# Pleurotus ostreatus PLEOSDRAFT_1112178 (NMO domain-containing protein) [A0A067NYM8]

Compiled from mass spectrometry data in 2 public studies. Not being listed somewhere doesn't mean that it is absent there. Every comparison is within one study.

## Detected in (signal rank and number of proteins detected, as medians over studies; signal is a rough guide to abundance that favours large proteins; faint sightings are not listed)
• cultured cells; no. 250 of 3500 (2 studies, 220 to 280)

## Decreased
• xylose only vs glucose only as carbon source, in Pleurotus ostreatus mycelium grown in submerged culture: 2.5x (n=2)
• 30% glucose/70% xylose vs glucose only as carbon source, in Pleurotus ostreatus mycelium grown in submerged culture: 1.7x (n=2)